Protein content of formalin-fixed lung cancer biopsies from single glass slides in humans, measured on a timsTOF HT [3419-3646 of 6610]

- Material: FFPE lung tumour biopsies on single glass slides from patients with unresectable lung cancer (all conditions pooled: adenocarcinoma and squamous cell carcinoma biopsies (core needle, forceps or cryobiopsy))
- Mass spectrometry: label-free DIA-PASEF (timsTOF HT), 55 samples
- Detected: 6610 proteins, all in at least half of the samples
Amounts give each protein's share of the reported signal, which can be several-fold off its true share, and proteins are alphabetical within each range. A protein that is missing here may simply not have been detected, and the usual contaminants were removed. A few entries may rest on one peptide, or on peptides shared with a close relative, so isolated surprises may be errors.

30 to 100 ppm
gene	protein name
ABCB7	Iron-sulfur clusters transporter ABCB7, mitochondrial
ABCD1	ATP-binding cassette sub-family D member 1
ACAD8	Isobutyryl-CoA dehydrogenase, mitochondrial
ACP3	Prostatic acid phosphatase
ACSL5	Long-chain-fatty-acid--CoA ligase 5
ADISSP	Adipose-secreted signaling protein
AIDA	Axin interactor, dorsalization-associated protein
AKR1C2	Aldo-keto reductase family 1 member C2
AMPD3	AMP deaminase 3
ANKRD17	Ankyrin repeat domain-containing protein 17
AP1G1	AP-1 complex subunit gamma-1
AP1M2	AP-1 complex subunit mu-2
ARHGEF12	Rho guanine nucleotide exchange factor 12
ARHGEF2	Rho guanine nucleotide exchange factor 2
ATM	Serine-protein kinase ATM
BAZ1B	Tyrosine-protein kinase BAZ1B
BCAR1	Breast cancer anti-estrogen resistance protein 1
BCLAF1	Bcl-2-associated transcription factor 1
BMP2K	BMP-2-inducible protein kinase
BPHL	Serine hydrolase BPHL
BST1	ADP-ribosyl cyclase/cyclic ADP-ribose hydrolase 2
BTN3A3	Butyrophilin subfamily 3 member A3
C17orf75	Protein Njmu-R1
C1orf122	Uncharacterized protein C1orf122
C8orf33	UPF0488 protein C8orf33
CAMKK2	Calcium/calmodulin-dependent protein kinase kinase 2
CCDC174	Coiled-coil domain-containing protein 174
CCDC43	Coiled-coil domain-containing protein 43
CCNK	Cyclin-K
CD2AP	CD2-associated protein
CD46	Membrane cofactor protein
CDH11	Cadherin-11
CFAP99	Cilia- and flagella-associated protein 99
CFP	Properdin
CHCHD6	MICOS complex subunit MIC25
CHD3	Chromodomain-helicase-DNA-binding protein 3
CHIT1	Chitotriosidase-1
CHMP7	Charged multivesicular body protein 7
CHORDC1	Cysteine and histidine-rich domain-containing protein 1
CNRIP1	CB1 cannabinoid receptor-interacting protein 1
COG5	Conserved oligomeric Golgi complex subunit 5
COG7	Conserved oligomeric Golgi complex subunit 7
COMMD1	COMM domain-containing protein 1
COMMD8	COMM domain-containing protein 8
COMP	Cartilage oligomeric matrix protein
COPS6	COP9 signalosome complex subunit 6
COQ8A	Atypical kinase COQ8A, mitochondrial
COX7A1	Cytochrome c oxidase subunit 7A1, mitochondrial
CRLF3	Cytokine receptor-like factor 3
CTBP2	C-terminal-binding protein 2
CTDP1	RNA polymerase II subunit A C-terminal domain phosphatase
CTTNBP2NL	CTTNBP2 N-terminal-like protein
CXADR	Coxsackievirus and adenovirus receptor
DCTN4	Dynactin subunit 4
DCTN5	Dynactin subunit 5
DENND10	DENN domain-containing protein 10
DGUOK	Deoxyguanosine kinase, mitochondrial
DIABLO	Diablo IAP-binding mitochondrial protein
DIP2B	Disco-interacting protein 2 homolog B
DLG3	Disks large homolog 3
DNAJC1	DnaJ homolog subfamily C member 1
ECI2	Enoyl-CoA delta isomerase 2
EFEMP2	EGF-containing fibulin-like extracellular matrix protein 2
ELAC2	Zinc phosphodiesterase ELAC protein 2
EML1	Echinoderm microtubule-associated protein-like 1
ERBIN	Erbin
ERCC2	General transcription and DNA repair factor IIH helicase subunit XPD
EXOC3	Exocyst complex component 3
EXOSC9	Exosome complex component RRP45
FAHD2A	Oxaloacetate tautomerase FAHD2A, mitochondrial
FAM50A	Protein FAM50A
FAR1	Fatty acyl-CoA reductase 1
FARP1	FERM, ARHGEF and pleckstrin domain-containing protein 1
FBP2	Fructose-1,6-bisphosphatase isozyme 2
FCSK	L-fucose kinase
FHIP2A	FHF complex subunit HOOK interacting protein 2A
FOXK1	Forkhead box protein K1
FRMD8	FERM domain-containing protein 8
FUNDC2	FUN14 domain-containing protein 2
GABPA	GA-binding protein alpha chain
GALC	Galactocerebrosidase
GALNT5	Polypeptide N-acetylgalactosaminyltransferase 5
GHDC	GH3 domain-containing protein
GOPC	Golgi-associated PDZ and coiled-coil motif-containing protein
GP1BA	Platelet glycoprotein Ib alpha chain
GPHN	Gephyrin
GSK3A	Glycogen synthase kinase-3 alpha
GTF3C1	General transcription factor 3C polypeptide 1
HAGH	Hydroxyacylglutathione hydrolase, mitochondrial
HIP1R	Huntingtin-interacting protein 1-related protein
HIRIP3	HIRA-interacting protein 3
HMG20A	High mobility group protein 20A
HMGCL	Hydroxymethylglutaryl-CoA lyase, mitochondrial
HSF1	Heat shock factor protein 1
HSPA4L	Heat shock 70 kDa protein 4L
IFIT1	Antiviral innate immune response effector IFIT1
IGHV1-18	Immunoglobulin heavy variable 1-18
IGHV1-2	Immunoglobulin heavy variable 1-2
IGHV1-69	Immunoglobulin heavy variable 1-69
IGSF8	Immunoglobulin superfamily member 8
IMP3	U3 small nucleolar ribonucleoprotein protein IMP3
ITGAV	Integrin alpha-V
JMJD6	Bifunctional arginine demethylase and lysyl-hydroxylase JMJD6
KDM3B	Lysine-specific demethylase 3B
KHDRBS3	KH domain-containing, RNA-binding, signal transduction-associated protein 3
KIF3A	Kinesin-like protein KIF3A
KPNA3	Importin subunit alpha-4
LAMTOR2	Ragulator complex protein LAMTOR2
LRRC45	Leucine-rich repeat-containing protein 45
LSM14B	Protein LSM14 homolog B
MATN2	Matrilin-2
MB21D2	Nucleotidyltransferase MB21D2
MCRIP1	Mapk-regulated corepressor-interacting protein 1
MED6	Mediator of RNA polymerase II transcription subunit 6
MKI67	Proliferation marker protein Ki-67
MOCS3	Adenylyltransferase and sulfurtransferase MOCS3
MPZL1	Myelin protein zero-like protein 1
MRM3	rRNA methyltransferase 3, mitochondrial
MRPL40	Large ribosomal subunit protein mL40
MSRB3	Methionine-R-sulfoxide reductase B3
MTMR1	Phosphatidylinositol-3-phosphate phosphatase MTMR1
NADK	NAD kinase
NADSYN1	Glutamine-dependent NAD(+) synthetase
NCOA3	Nuclear receptor coactivator 3
NCOA5	Nuclear receptor coactivator 5
NDUFAB1	Acyl carrier protein, mitochondrial
NDUFAF3	NADH dehydrogenase [ubiquinone] 1 alpha subcomplex assembly factor 3
NFIX	Nuclear factor 1 X-type
NHSL1	NHS-like protein 1
NLN	Neurolysin, mitochondrial
NOP9	Nucleolar protein 9
NOSIP	Nitric oxide synthase-interacting protein
NUB1	NEDD8 ultimate buster 1
NUBP1	Cytosolic Fe-S cluster assembly factor NUBP1
NUBP2	Cytosolic Fe-S cluster assembly factor NUBP2
NXN	Nucleoredoxin
OCRL	Inositol polyphosphate 5-phosphatase OCRL
ODR4	Protein odr-4 homolog
OPLAH	5-oxoprolinase
OXR1	Oxidation resistance protein 1
P3H1	Prolyl 3-hydroxylase 1
PANK4	4'-phosphopantetheine phosphatase
PHF6	PHD finger protein 6
PIGV	GPI alpha-1,6-mannosyltransferase 2
PLEKHA1	Pleckstrin homology domain-containing family A member 1
POGLUT1	Protein O-glucosyltransferase 1
POLG2	DNA polymerase subunit gamma-2
PPFIBP2	Liprin-beta-2
PPIL4	Peptidyl-prolyl cis-trans isomerase-like 4
PPP1R2	Protein phosphatase inhibitor 2
PPP2R5E	Serine/threonine-protein phosphatase 2A 56 kDa regulatory subunit epsilon isoform
PRKCA	Protein kinase C alpha type
PRKD2	Serine/threonine-protein kinase D2
PRUNE1	Exopolyphosphatase PRUNE1
PTCD3	Small ribosomal subunit protein mS39
PTPN2	Tyrosine-protein phosphatase non-receptor type 2
PTRH2	Peptidyl-tRNA hydrolase 2, mitochondrial
PUM3	Pumilio homolog 3
QNG1	Queuosine 5'-phosphate N-glycosylase/hydrolase
RAB24	Ras-related protein Rab-24
RAB4A	Ras-related protein Rab-4A
RABGEF1	Rab5 GDP/GTP exchange factor
RBM22	Pre-mRNA-splicing factor RBM22
RBMXL1	RNA binding motif protein, X-linked-like-1
RDH11	Retinol dehydrogenase 11
RFLNB	Refilin-B
RIF1	Telomere-associated protein RIF1
RPAP3	RNA polymerase II-associated protein 3
RRP12	RRP12-like protein
RTN4IP1	NAD(P)H oxidoreductase RTN4IP1, mitochondrial
RUFY2	RUN and FYVE domain-containing protein 2
SCAF11	Protein SCAF11
SCYL1	N-terminal kinase-like protein
SCYL2	SCY1-like protein 2
SERPINB13	Serpin B13
SFRP2	Secreted frizzled-related protein 2
SGSH	N-sulphoglucosamine sulphohydrolase
SIN3A	Paired amphipathic helix protein Sin3a
SLC12A2	Solute carrier family 12 member 2
SLC25A46	Mitochondrial outer membrane protein SLC25A46
SLC44A1	Choline transporter-like protein 1
SLC9A1	Sodium/hydrogen exchanger 1
SMC4	Structural maintenance of chromosomes protein 4
SNRNP27	U4/U6.U5 small nuclear ribonucleoprotein 27 kDa protein
SPG21	Maspardin
SPR	Sepiapterin reductase
SPTBN2	Spectrin beta chain, non-erythrocytic 2
STAG1	Cohesin subunit SA-1
STARD7	StAR-related lipid transfer protein 7, mitochondrial
STK10	Serine/threonine-protein kinase 10
STK39	STE20/SPS1-related proline-alanine-rich protein kinase
STX3	Syntaxin-3
SUGP2	SURP and G-patch domain-containing protein 2
SYAP1	Synapse-associated protein 1
SYNE2	Nesprin-2
SYTL4	Synaptotagmin-like protein 4
TADA2B	Transcriptional adapter 2-beta
THOC6	THO complex subunit 6
TLE5	TLE family member 5
TMED3	Transmembrane emp24 domain-containing protein 3
TMEM230	Transmembrane protein 230
TMEM243	Transmembrane protein 243
TMTC3	Protein O-mannosyl-transferase TMTC3
TOR1B	Torsin-1B
TOR4A	Torsin-4A
TP63	Tumor protein 63
TRAPPC4	Trafficking protein particle complex subunit 4
TRIM27	Zinc finger protein RFP
TRIM56	E3 ubiquitin-protein ligase TRIM56
TRIP11	Thyroid receptor-interacting protein 11
TSC22D4	TSC22 domain family protein 4
TTC19	Tetratricopeptide repeat protein 19, mitochondrial
TUBGCP3	Gamma-tubulin complex component 3
UBE2G1	Ubiquitin-conjugating enzyme E2 G1
UEVLD	Ubiquitin-conjugating enzyme E2 variant 3
UGT1A6	UDP-glucuronosyltransferase 1A6
UNG	Uracil-DNA glycosylase
UQCRQ	Cytochrome b-c1 complex subunit 8
USP4	Ubiquitin carboxyl-terminal hydrolase 4
VMP1	Vacuole membrane protein 1
VPS11	Vacuolar protein sorting-associated protein 11 homolog
WASH6P	WAS protein family homolog 6
WDR36	WD repeat-containing protein 36
XPO7	Exportin-7
XRN1	5'-3' exoribonuclease 1
YME1L1	ATP-dependent zinc metalloprotease YME1L1
ZNF830	Zinc finger protein 830
ZNRD2	Protein ZNRD2